**Cyanate hydratase (CYN), Glycine max**

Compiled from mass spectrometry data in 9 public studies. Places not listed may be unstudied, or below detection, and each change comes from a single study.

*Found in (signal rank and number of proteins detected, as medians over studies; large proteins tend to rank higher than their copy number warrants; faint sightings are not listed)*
  seed [rank 440 of 3500 (1 study)]
  alternative protein food [rank 770 of 4300 (1 study)]
  leaf [rank 960 of 4500 (2 studies, 900 to 1000)]
  tofu [rank 590 of 1300 (1 study)]
  root [rank 1400 of 5500 (1 study)]
  tempeh (microbial community with Glycine max) [rank 670 of 1100 (1 study)]
  radicle [rank 1500 of 3100 (1 study)]

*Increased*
  first trifoliate leaves of soybean (Williams 82) seedlings grown hydroponically | low phosphate vs high phosphate | 1.5× (n=3)
  leaves of soybean plants (Glycine max) | Tetranychus urticae infestation (21 days) vs not infested | 4.1× (n=3)